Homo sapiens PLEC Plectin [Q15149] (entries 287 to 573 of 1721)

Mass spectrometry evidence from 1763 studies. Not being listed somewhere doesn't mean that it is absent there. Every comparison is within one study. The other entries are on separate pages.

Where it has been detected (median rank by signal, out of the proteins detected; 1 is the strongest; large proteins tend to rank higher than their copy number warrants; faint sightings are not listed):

pancreatic duct-like organoids [#51 of 5200 (2 studies, 35 to 67)]
SKM-1 cells [#55 of 6000 (1 study)]
colon mucosa [#44 of 3700 (4 studies, 27 to 69)]
UPMM2 cells [#40 of 3000 (1 study)]
RPE1 cells [#40 of 3000 (6 studies, 16 to 300)]
regulatory T cells [#41 of 3100 (1 study)]
HCT116 cells [#53 of 5100 (34 studies, middle half 11 to 160)]
hTERT RPE-1 cells [#63 of 7100 (3 studies, 5 to 320)]
cartilage chondrocytes [#42 of 3100 (1 study)]
sural nerve [#23 of 920 (1 study)]
induced regulatory T cells [#45 of 3500 (1 study)]
fibroblasts [#58 of 5700 (6 studies, 3 to 130)]
ileum [#46 of 3500 (1 study)]
SW48 cells [#45 of 3400 (1 study)]
MRC-5 cells [#46 of 3500 (3 studies, 11 to 50)]
LN-229 cells [#34 of 2000 (2 studies, 25 to 44)]
gingival fibroblasts (Homo sapiens with Human alphaherpesvirus 1) [#56 of 5200 (1 study)]
uterosacral ligament [#23 of 870 (1 study)]
Ewing sarcoma cells [#67 of 7300 (1 study)]
PSN1 cells [#75 of 8900 (1 study)]
cholangiocytes [#69 of 7500 (1 study)]
air-liquid interface bronchial epithelial cultures (Homo sapiens with Rhinovirus C) [#36 of 1900 (1 study)]
monocyte-derived dendritic cells [#38 of 2100 (1 study)]
ileal surface epithelium [#27 of 1100 (1 study)]
breast tumor [#48 of 3200 (9 studies, middle half 30 to 100)]
spleen [#48 of 3200 (1 study)]
prostate cancer organoids [#72 of 7100 (1 study)]
gastric tumor tissue [#33 of 1500 (1 study)]
conventional CD4+ T cells [#47 of 3000 (1 study)]
olfactory bulb [#48 of 3000 (2 studies, 25 to 71)]
metastatic pancreatic ductal adenocarcinoma tumor [#73 of 7000 (1 study)]
CD3+ T cells [#49 of 3100 (1 study)]
iPSC-derived myoblasts [#67 of 5700 (1 study)]
D283 Med cells [#88 of 9600 (1 study)]
ECRF24 cells [#52 of 3300 (1 study)]
U937 cells [#69 of 5800 (5 studies, 39 to 510)]
SCC13 cells [#61 of 4400 (1 study)]
mammary epithelial and breast cancer cell lines [#61 of 4300 (1 study)]
A375 cells [#69 of 5500 (15 studies, middle half 16 to 270)]
UPMM3 cells [#53 of 3200 (1 study)]
H4 neuroglioma cells [#55 of 3500 (1 study)]
amnion [#43 of 2100 (1 study)]
umbilical artery [#21 of 500 (1 study)]
coronary artery [#29 of 880 (1 study)]
NCH82 cells [#50 of 2600 (1 study)]
OE33 cells [#68 of 4600 (2 studies, 12 to 120)]
OCI-AML2 cells [#79 of 6100 (1 study)]
mitral valve [#44 of 1900 (2 studies, 10 to 78)]
testicular peritubular cells [#52 of 2600 (2 studies, 15 to 88)]
LPS141 cells [#84 of 6600 (1 study)]
VCaP cells [#87 of 7100 (1 study)]
aortic smooth muscle cells [#75 of 5300 (1 study)]
MCF7 cells [#68 of 4100 (38 studies, middle half 12 to 320)]
CuFi-5 cells [#64 of 3700 (1 study)]
dermal microvascular endothelial cells [#88 of 6700 (2 studies, 5 to 170)]
intestinal organoids [#37 of 1200 (2 studies, 5 to 69)]
skin mast cells [#58 of 2900 (1 study)]
BJ fibroblasts [#54 of 2500 (1 study)]
skin dermal-epidermal junction [#33 of 920 (1 study)]
CD34+ hematopoietic stem/progenitor cells [#92 of 7000 (1 study)]
RKO cells [#80 of 5200 (9 studies, middle half 62 to 180)]
SW620 cells [#79 of 5000 (6 studies, 11 to 470)]
monocytes (Homo sapiens with Zika virus) [#60 of 2800 (1 study)]
limbal epithelial stem cells [#72 of 4100 (1 study)]
acute myeloid leukemia cells [#74 of 4300 (1 study)]
fibroblastic foci [#51 of 2000 (2 studies, 26 to 76)]
Caki-2 cells [#52 of 2100 (2 studies, 33 to 72)]
OECM-1 cells [#94 of 6700 (1 study)]
adipose-derived stem cells [#64 of 3100 (1 study)]
transplanted colon organoids [#79 of 4700 (1 study)]
breast lobules [#35 of 900 (1 study)]
BLM cells [#100 of 7700 (1 study)]
SK-MEL-147 cells [#100 of 8000 (1 study)]
SK-BR-3 cells [#90 of 5600 (3 studies, 7 to 170)]
SCC-25 cells [#69 of 3300 (1 study)]
BxPC-3 cells [#59 of 2400 (3 studies, 20 to 2100)]
endometrial stromal cells [#44 of 1300 (1 study)]
distal colon [#49 of 1600 (1 study)]
dermal fibroblasts [#92 of 5300 (10 studies, middle half 66 to 150)]
EBC-1 cells [#90 of 5000 (2 studies, 12 to 170)]
proximal colon [#50 of 1600 (1 study)]
skeletal muscle fibers [#59 of 2200 (7 studies, 28 to 110)]
ARPE-19 cells [#100 of 6600 (2 studies, 5 to 200)]
dorsolateral prefrontal cortex [#69 of 2800 (1 study)]
terminal ileum [#51 of 1500 (1 study)]
SIG-M5 cells [#100 of 5800 (1 study)]
HSC-6 cells [#75 of 3200 (1 study)]
paraganglioma [#78 of 3500 (1 study)]
KGN cells [#85 of 4100 (3 studies, 5 to 200)]
synovial fibroblasts [#62 of 2200 (3 studies, 3 to 63)]
hippocampal graft (Homo sapiens with Mus musculus) [#120 of 7600 (1 study)]
peripheral blood AML blasts [#100 of 5500 (1 study)]
peripheral blood leukemia cells [#100 of 5600 (3 studies, 85 to 130)]
HUVEC [#110 of 6000 (7 studies, 5 to 590)]
alveolar type 2 epithelial cells [#71 of 2600 (1 study)]
umbilical cord blood [#66 of 2200 (1 study)]
QH cells [#84 of 3500 (1 study)]
activated CD4+ T cells [#83 of 3400 (1 study)]
AGS cells [#100 of 5300 (3 studies, 100 to 150)]
embryo [#49 of 1200 (1 study)]
heart left ventricle [#79 of 3100 (5 studies, 39 to 460)]
lymph node perfusate [#55 of 1500 (1 study)]
A549-ACE2 cells (Homo sapiens with Severe acute respiratory syndrome coronavirus 2) [#110 of 5700 (3 studies, 39 to 230)]
breast [#68 of 2300 (6 studies, 7 to 330)]
colon submucosa/wall [#79 of 3000 (1 study)]
white matter [#64 of 2000 (6 studies, 17 to 150)]
92-1 cells [#79 of 2900 (1 study)]
293T cells [#130 of 7600 (1 study)]
Caco-2 cells [#100 of 4900 (6 studies, 13 to 1300)]
pancreatic cancer cells [#120 of 6300 (3 studies, 43 to 240)]
maternal-fetal contact region [#52 of 1200 (1 study)]
SQ20B cells [#85 of 3200 (1 study)]
colon goblet cells [#120 of 6800 (1 study)]
stratum corneum [#64 of 1800 (2 studies, 42 to 86)]
SW480 cells [#120 of 6500 (9 studies, middle half 20 to 330)]
motor cortex [#84 of 3000 (1 study)]
RCC4 cells [#120 of 6300 (1 study)]
keratinocytes [#98 of 4100 (6 studies, 1 to 380)]
kidney stone [#31 of 400 (1 study)]
stem cell-derived cerebral organoids [#120 of 5600 (1 study)]
colorectal tumor [#99 of 4000 (5 studies, 26 to 490)]
mammary gland [#48 of 950 (1 study)]
skin [#66 of 1800 (16 studies, middle half 28 to 98)]
293T cells (Homo sapiens with Severe acute respiratory syndrome coronavirus 2) [#140 of 7600 (1 study)]
ML-2 cells [#120 of 5800 (1 study)]
embryonic stem cells [#130 of 7100 (6 studies, 14 to 2000)]
adipose tissue mast cells [#87 of 3000 (1 study)]
A549-ACE2 cells [#120 of 5700 (3 studies, 34 to 220)]
MFM223 and MDA-MB-231 cells [#140 of 6900 (1 study)]
aortic endothelial cells [#130 of 6100 (2 studies, 16 to 240)]
macrophages [#100 of 3600 (2 studies, 15 to 190)]
DU145 cells [#130 of 6200 (2 studies, 100 to 160)]
blood platelets [#86 of 2600 (4 studies, 9 to 710)]
skeletal muscle myotubes [#100 of 3400 (2 studies, 2 to 200)]
ascending colon [#81 of 2300 (1 study)]
prefrontal cortex [#69 of 1600 (3 studies, 7 to 76)]
lung endothelial cells [#160 of 8500 (1 study)]
BT-474 cells [#130 of 5800 (4 studies, 4 to 520)]
trigeminal ganglion [#83 of 2300 (1 study)]
iPSC-derived macrophages [#120 of 4500 (4 studies, 38 to 410)]
pluripotent stem cell-derived neurons [#110 of 4100 (1 study)]
hCMEC/D3 cells [#130 of 5500 (2 studies, 66 to 200)]
colon organoids [#100 of 3300 (3 studies, 8 to 190)]
skin tumor [#110 of 3500 (2 studies, 66 to 150)]
3D bone model [#100 of 3300 (1 study)]
bone marrow mesenchymal progenitor cells [#110 of 3500 (1 study)]
kidney endothelial cells [#170 of 8500 (1 study)]
HT-1080 cells [#130 of 5000 (5 studies, 3 to 330)]
muscle-tendon tissue [#100 of 3000 (1 study)]
peripheral blood mononuclear cells [#140 of 5900 (5 studies, 5 to 800)]
BEAS-2B cells [#94 of 2500 (3 studies, 41 to 260)]
1411H cells [#86 of 2100 (1 study)]
uterine fluid [#93 of 2400 (1 study)]
HEK293T cells (Homo sapiens with Human immunodeficiency virus 2) [#54 of 820 (1 study)]
prostate cancer cells [#130 of 4500 (4 studies, 5 to 720)]
high-grade glioma [#110 of 3500 (2 studies, 32 to 190)]
prostate [#96 of 2500 (4 studies, 15 to 630)]
right atrium [#140 of 5200 (2 studies, 32 to 250)]
OCI-AML5 cells [#150 of 5900 (1 study)]
EGI-1 cells [#150 of 5800 (1 study)]
CD4+ T cells [#100 of 2700 (5 studies, 18 to 370)]
HFF-1 cells [#140 of 4700 (4 studies, 7 to 390)]
2102Ep cells [#120 of 3200 (1 study)]
visceral adipose tissue [#98 of 2300 (3 studies, 65 to 190)]
head and neck squamous cell carcinoma tumor [#200 of 9200 (1 study)]
monocyte-derived macrophages [#120 of 3400 (11 studies, middle half 15 to 270)]
451Lu cells [#130 of 4000 (1 study)]
cortical organoids [#150 of 4900 (4 studies, 2 to 600)]
meninges [#110 of 2800 (2 studies, 80 to 140)]
HFF-1 cells (Homo sapiens with Monkeypox virus) [#120 of 3000 (1 study)]
monocytes [#120 of 2900 (4 studies, 35 to 1900)]
oral squamous cell carcinoma [#150 of 4600 (1 study)]
kidney cortex [#120 of 3100 (3 studies, 6 to 200)]
lung [#120 of 3100 (11 studies, middle half 30 to 160)]
dental pulp [#64 of 870 (1 study)]
iPSC-derived endothelial cells [#180 of 6700 (1 study)]
HMC3 cells [#200 of 8100 (2 studies, 110 to 280)]
SeAx cells [#130 of 3500 (1 study)]
colorectal cancer organoids [#150 of 4600 (4 studies, 2 to 250)]
granulosa cells [#140 of 4000 (4 studies, 28 to 290)]
platelets [#130 of 3100 (7 studies, 65 to 450)]
esophagus [#120 of 2800 (6 studies, 7 to 670)]
patient-derived tumoroids [#190 of 6600 (1 study)]
gastric tumor stroma [#90 of 1500 (1 study)]
EOL-1 cells [#180 of 5900 (1 study)]
Caki-1 cells [#110 of 2300 (2 studies, 34 to 190)]
colorectal adenoma [#170 of 5200 (2 studies, 140 to 200)]
small intestine epithelium [#70 of 890 (1 study)]
cardiac endothelial cells [#220 of 8400 (1 study)]
stem cell-derived cardiomyocyte aggregates [#150 of 4000 (1 study)]
thyroid [#110 of 1900 (3 studies, 10 to 740)]
hepatocytes [#140 of 3500 (7 studies, 96 to 970)]
brainstem [#160 of 4000 (1 study)]
PANC-1 cells [#150 of 3800 (10 studies, middle half 26 to 260)]
mammary xenograft tumor (Homo sapiens with Mus musculus) [#230 of 8100 (1 study)]
dentate gyrus [#180 of 4900 (1 study)]
SD-1 cells [#190 of 5700 (1 study)]
lung alveoli [#100 of 1700 (1 study)]
T47D cells [#170 of 4300 (8 studies, middle half 9 to 390)]
MM6 cells [#200 of 5900 (1 study)]
QBI-293 cells [#220 of 7000 (1 study)]
THP-1 cells (Homo sapiens with Mycobacterium marinum) [#140 of 3100 (1 study)]
Mono-Mac-6 cells [#200 of 6000 (1 study)]
infrarenal aorta [#130 of 2300 (1 study)]
glioma stem cells [#220 of 7000 (3 studies, 120 to 2000)]
medulla oblongata [#140 of 2900 (1 study)]
neuroblastoma cells [#130 of 2300 (2 studies, 110 to 150)]
thymus [#150 of 3100 (1 study)]
MUTZ-3 cells [#170 of 4200 (1 study)]
colon [#180 of 4300 (9 studies, middle half 67 to 250)]
adrenal medulla [#130 of 2400 (1 study)]
brain endothelial cells [#250 of 8500 (1 study)]
endothelial colony forming cells [#250 of 8300 (1 study)]
pancreas [#160 of 3600 (6 studies, 120 to 500)]
articular chondrocytes [#170 of 4000 (2 studies, 84 to 260)]
medulloblastoma tumor [#250 of 8300 (1 study)]
HGEK-16 gingival keratinocytes (Homo sapiens with Aggregatibacter actinomycetemcomitans) [#160 of 3300 (1 study)]
liver endothelial cells [#250 of 8400 (1 study)]
NB1 cells [#250 of 8300 (2 studies, 2 to 500)]
coronary artery endothelial cells [#170 of 3900 (4 studies, 2 to 460)]
differentiated neurons [#160 of 3200 (1 study)]
medulloblastoma [#240 of 7700 (2 studies, 230 to 250)]
BT-20 cells [#220 of 6000 (2 studies, 1 to 430)]
lens [#83 of 880 (2 studies, 80 to 86)]
OMM2.3 cells [#160 of 3300 (1 study)]
carotid atherosclerotic plaque [#160 of 3000 (2 studies, 9 to 300)]
brain [#180 of 3800 (5 studies, 11 to 360)]
JHOC-5 cells [#240 of 6900 (2 studies, 220 to 260)]
blood outgrowth endothelial cells [#260 of 8300 (1 study)]
intestinal organoid monolayers (Homo sapiens with microbial community) [#230 of 6300 (1 study)]
iPS cells [#170 of 3400 (5 studies, 140 to 920)]
AML blasts [#220 of 5800 (2 studies, 110 to 340)]
urinary bladder [#200 of 4600 (1 study)]
intracellular in epithelial cells (Pseudomonas aeruginosa with Homo sapiens) [#190 of 4200 (1 study)]
lymph [#47 of 250 (1 study)]
skeletal muscle [#140 of 2100 (17 studies, middle half 74 to 240)]
cartilage [#74 of 620 (1 study)]
THP-1 cells (Homo sapiens with Semliki Forest virus) [#210 of 4900 (1 study)]
hippocampus [#190 of 4100 (4 studies, 10 to 2500)]
THP-1 macrophages [#200 of 4800 (9 studies, middle half 140 to 720)]
KURAMOCHI cells [#210 of 5100 (1 study)]
A549-ACE2 cells (Homo sapiens with Severe acute respiratory syndrome-related coronavirus) [#220 of 5700 (1 study)]
iPSC-derived cardiac cells [#250 of 6800 (1 study)]
CD8+ T cells [#150 of 2400 (4 studies, 62 to 890)]
naive B cells [#170 of 3300 (2 studies, 54 to 290)]
HGEK-16 gingival keratinocytes (Homo sapiens with Aggregatibacter aphrophilus) [#170 of 3300 (1 study)]
HGEK-16 gingival keratinocytes [#170 of 3100 (1 study)]
circulating osteoprogenitor cells [#160 of 2900 (1 study)]
HepAD38 cells [#200 of 4400 (1 study)]
interventricular septum [#220 of 5400 (1 study)]
SK-HEP-1 cells [#180 of 3600 (1 study)]
skin epidermis [#47 of 240 (1 study)]
liver metastasis [#260 of 7000 (1 study)]
lung airway cells [#120 of 1500 (1 study)]
LN-18 cells [#150 of 2300 (1 study)]
UMRC-2 cells [#150 of 2400 (1 study)]
esophageal epithelium [#160 of 2500 (1 study)]
left ventricle [#230 of 5000 (5 studies, 57 to 630)]
KG-1 cells [#250 of 6000 (1 study)]
intermediate monocytes [#210 of 4100 (1 study)]
H1299 cells [#280 of 7300 (3 studies, 170 to 460)]
frontal cortex [#190 of 3500 (6 studies, 27 to 620)]
NCI-H292 cells [#150 of 2000 (1 study)]
endometrial organoids [#110 of 1100 (1 study)]
SNU-387 cells [#260 of 6300 (2 studies, 160 to 370)]
A375R cells [#250 of 5600 (1 study)]
inner foreskin [#81 of 580 (1 study)]
H1944 cells [#170 of 2700 (1 study)]
adipocytes [#210 of 3700 (2 studies, 13 to 400)]
iPSC-derived microglia [#230 of 4800 (4 studies, 2 to 610)]
colon cancer cells [#270 of 6100 (1 study)]
HEK293T cells (Homo sapiens with Human immunodeficiency virus 1) [#96 of 800 (1 study)]
kidney tubules [#240 of 5000 (1 study)]
adrenal gland [#270 of 6300 (3 studies, 120 to 450)]
vestibular schwannoma [#79 of 530 (1 study)]
peripheral blood leukocytes [#220 of 4100 (1 study)]
middle temporal gyrus [#200 of 3200 (1 study)]
CD4+ CAR-T cells [#240 of 5100 (1 study)]
HGEK-16 gingival keratinocytes (Homo sapiens with Aggregatibacter aphrophilus with Aggregatibacter actinomycetemcomitans) [#200 of 3300 (1 study)]
hematopoietic stem cells [#200 of 3500 (1 study)]
Ishikawa cells [#250 of 5400 (2 studies, 250 to 260)]
umbilical vein endothelial cells [#220 of 4100 (6 studies, 29 to 760)]
HT-29 cells [#290 of 7100 (6 studies, 1 to 1000)]
MelJuSo cells [#250 of 5000 (2 studies, 7 to 490)]
LGG275 astrocytoma cells [#260 of 5300 (1 study)]
left atrium [#260 of 5300 (1 study)]
lens capsule [#92 of 680 (2 studies, 66 to 120)]